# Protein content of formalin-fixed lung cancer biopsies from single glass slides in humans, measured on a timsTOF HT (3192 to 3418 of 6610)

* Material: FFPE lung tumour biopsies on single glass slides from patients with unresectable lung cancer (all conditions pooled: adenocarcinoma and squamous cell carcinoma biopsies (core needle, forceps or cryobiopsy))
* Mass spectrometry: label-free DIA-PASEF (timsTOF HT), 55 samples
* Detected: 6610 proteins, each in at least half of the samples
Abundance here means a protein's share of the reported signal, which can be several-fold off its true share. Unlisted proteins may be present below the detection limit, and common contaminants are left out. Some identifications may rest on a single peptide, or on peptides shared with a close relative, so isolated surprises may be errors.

| Rank | Gene name | Abundance (ppm) |
| --- | --- | --- |
| 3192 | TMEM50B | 45 |
| 3193 | STARD10 | 45 |
| 3194 | TP53I11 | 45 |
| 3195 | IGHV6-1 | 45 |
| 3196 | TRMT1L | 45 |
| 3197 | CDC27 | 45 |
| 3198 | FHOD1 | 45 |
| 3199 | PIK3C2A | 45 |
| 3200 | CDCP1 | 45 |
| 3201 | DAPK3 | 45 |
| 3202 | A1BG | 45 |
| 3203 | PTGR3 | 45 |
| 3204 | EIF1B | 45 |
| 3205 | EOGT | 45 |
| 3206 | GUK1 | 45 |
| 3207 | YLPM1 | 45 |
| 3208 | COL5A3 | 45 |
| 3209 | MRPL46 | 45 |
| 3210 | C19orf33 | 45 |
| 3211 | ANO10 | 45 |
| 3212 | STAT5A | 45 |
| 3213 | GATAD2B | 45 |
| 3214 | DNAAF5 | 45 |
| 3215 | TANGO2 | 45 |
| 3216 | CCDC93 | 45 |
| 3217 | PCM1 | 45 |
| 3218 | CASP8 | 45 |
| 3219 | ICAM3 | 45 |
| 3220 | HIBCH | 45 |
| 3221 | FAM91A1 | 45 |
| 3222 | CFL2 | 45 |
| 3223 | IFIT3 | 45 |
| 3224 | TBC1D2B | 45 |
| 3225 | DDX20 | 45 |
| 3226 | H2AX | 45 |
| 3227 | URI1 | 45 |
| 3228 | QPCTL | 45 |
| 3229 | GPRC5A | 45 |
| 3230 | PDS5A | 45 |
| 3231 | PAPOLA | 45 |
| 3232 | OMA1 | 45 |
| 3233 | UFM1 | 45 |
| 3234 | ARFGEF1 | 45 |
| 3235 | PIK3R1 | 45 |
| 3236 | GNA15 | 45 |
| 3237 | ICAM5 | 45 |
| 3238 | TRMT2A | 45 |
| 3239 | ACTR1B | 45 |
| 3240 | MRTFB | 45 |
| 3241 | DHRS4 | 45 |
| 3242 | MPI | 45 |
| 3243 | FNTA | 45 |
| 3244 | ISCA2 | 45 |
| 3245 | MAP2K3 | 45 |
| 3246 | TUBAL3 | 45 |
| 3247 | SAMM50 | 45 |
| 3248 | TP53RK | 45 |
| 3249 | GMIP | 45 |
| 3250 | GM2A | 45 |
| 3251 | DHX36 | 45 |
| 3252 | GTF2F2 | 45 |
| 3253 | NRDC | 45 |
| 3254 | ISLR | 45 |
| 3255 | ETV6 | 45 |
| 3256 | BUD31 | 45 |
| 3257 | TMEM192 | 44 |
| 3258 | ARSA | 44 |
| 3259 | CSNK2A2 | 44 |
| 3260 | TJP1 | 44 |
| 3261 | ACSL4 | 44 |
| 3262 | TMEM87A | 44 |
| 3263 | YAP1 | 44 |
| 3264 | G3BP2 | 44 |
| 3265 | RAP1GDS1 | 44 |
| 3266 | ILKAP | 44 |
| 3267 | AGO3 | 44 |
| 3268 | PHKG2 | 44 |
| 3269 | RPRD1A | 44 |
| 3270 | ERGIC1 | 44 |
| 3271 | ERMP1 | 44 |
| 3272 | LBP | 44 |
| 3273 | CD109 | 44 |
| 3274 | CEBPB | 44 |
| 3275 | PTBP3 | 44 |
| 3276 | MLF2 | 44 |
| 3277 | MSRB2 | 44 |
| 3278 | PNPO | 44 |
| 3279 | TAB1 | 44 |
| 3280 | SCAMP1 | 44 |
| 3281 | L2HGDH | 44 |
| 3282 | MAP1A | 44 |
| 3283 | CADM1 | 44 |
| 3284 | GGA1 | 44 |
| 3285 | CTSC | 44 |
| 3286 | SLC20A2 | 44 |
| 3287 | MBOAT2 | 44 |
| 3288 | CASK | 44 |
| 3289 | SNCG | 44 |
| 3290 | ENSA | 44 |
| 3291 | ALG2 | 44 |
| 3292 | PADI2 | 44 |
| 3293 | SLC1A4 | 44 |
| 3294 | MEAK7 | 44 |
| 3295 | COL4A3 | 44 |
| 3296 | NSA2 | 44 |
| 3297 | TMEM33 | 44 |
| 3298 | MRPL32 | 44 |
| 3299 | TNIP1 | 44 |
| 3300 | CTSV | 44 |
| 3301 | SNX4 | 44 |
| 3302 | GOLGA2 | 44 |
| 3303 | CTBS | 44 |
| 3304 | RCOR1 | 44 |
| 3305 | FMC1 | 44 |
| 3306 | ADGRE5 | 44 |
| 3307 | RNF2 | 44 |
| 3308 | SYTL1 | 44 |
| 3309 | ACP2 | 44 |
| 3310 | TRMT5 | 44 |
| 3311 | MAK16 | 43 |
| 3312 | EXOC6B | 43 |
| 3313 | VAV1 | 43 |
| 3314 | GALE | 43 |
| 3315 | HAX1 | 43 |
| 3316 | POLR1B | 43 |
| 3317 | IK | 43 |
| 3318 | ASNS | 43 |
| 3319 | PPIL2 | 43 |
| 3320 | NELFCD | 43 |
| 3321 | PIGK | 43 |
| 3322 | TACC1 | 43 |
| 3323 | YIPF6 | 43 |
| 3324 | BAIAP2 | 43 |
| 3325 | GTF2E1 | 43 |
| 3326 | RBM12B | 43 |
| 3327 | TBC1D23 | 43 |
| 3328 | STK3 | 43 |
| 3329 | CD48 | 43 |
| 3330 | ZC3H4 | 43 |
| 3331 | SLC16A3 | 43 |
| 3332 | MRPS31 | 43 |
| 3333 | EXOSC8 | 43 |
| 3334 | EPM2AIP1 | 43 |
| 3335 | SPNS1 | 43 |
| 3336 | MAIP1 | 43 |
| 3337 | AAMDC | 43 |
| 3338 | WTAP | 43 |
| 3339 | SLC38A10 | 43 |
| 3340 | BYSL | 43 |
| 3341 | STXBP1 | 43 |
| 3342 | MIS12 | 43 |
| 3343 | LGALS8 | 43 |
| 3344 | FYB1 | 43 |
| 3345 | TAPBP | 43 |
| 3346 | NRP1 | 43 |
| 3347 | POLG | 43 |
| 3348 | LIG3 | 43 |
| 3349 | SAP18 | 43 |
| 3350 | WDR74 | 43 |
| 3351 | DTD1 | 43 |
| 3352 | TIMP2 | 43 |
| 3353 | BICD2 | 43 |
| 3354 | KCTD10 | 43 |
| 3355 | CBL | 43 |
| 3356 | POLR1D | 43 |
| 3357 | CIAO2A | 43 |
| 3358 | GSDMA | 43 |
| 3359 | DHX38 | 43 |
| 3360 | TOMM20 | 43 |
| 3361 | CTPS1 | 43 |
| 3362 | DLGAP4 | 43 |
| 3363 | NPC1 | 43 |
| 3364 | NEU1 | 43 |
| 3365 | ARFGAP1 | 43 |
| 3366 | GALNT3 | 43 |
| 3367 | THOC7 | 43 |
| 3368 | IGFALS | 43 |
| 3369 | CUL2 | 43 |
| 3370 | NAXE | 43 |
| 3371 | FDFT1 | 43 |
| 3372 | GHITM | 43 |
| 3373 | DDX55 | 43 |
| 3374 | BAG5 | 43 |
| 3375 | CCDC86 | 43 |
| 3376 | SEC11C | 43 |
| 3377 | ARHGEF17 | 43 |
| 3378 | SLAIN2 | 43 |
| 3379 | SCGB1D2 | 43 |
| 3380 | VPS52 | 43 |
| 3381 | UTP6 | 43 |
| 3382 | HEBP2 | 43 |
| 3383 | CD58 | 43 |
| 3384 | CGGBP1 | 43 |
| 3385 | MAN1A1 | 42 |
| 3386 | SPAG7 | 42 |
| 3387 | TBC1D17 | 42 |
| 3388 | MYD88 | 42 |
| 3389 | SLC33A1 | 42 |
| 3390 | STAU2 | 42 |
| 3391 | MRPL37 | 42 |
| 3392 | NBAS | 42 |
| 3393 | AKT1S1 | 42 |
| 3394 | SGTA | 42 |
| 3395 | XPNPEP3 | 42 |
| 3396 | COA4 | 42 |
| 3397 | PARN | 42 |
| 3398 | LYSMD2 | 42 |
| 3399 | CYBB | 42 |
| 3400 | MTX1 | 42 |
| 3401 | UQCC1 | 42 |
| 3402 | DIDO1 | 42 |
| 3403 | NUDT16 | 42 |
| 3404 | GRN | 42 |
| 3405 | NIPBL | 42 |
| 3406 | FAM177A1 | 42 |
| 3407 | CAP2 | 42 |
| 3408 | NOC2L | 42 |
| 3409 | MPHOSPH8 | 42 |
| 3410 | FAP | 42 |
| 3411 | LYAR | 42 |
| 3412 | P4HA2 | 42 |
| 3413 | EMC6 | 42 |
| 3414 | UTP3 | 42 |
| 3415 | NAA25 | 42 |
| 3416 | HSPB8 | 42 |
| 3417 | COMMD9 | 42 |
| 3418 | PHIP | 42 |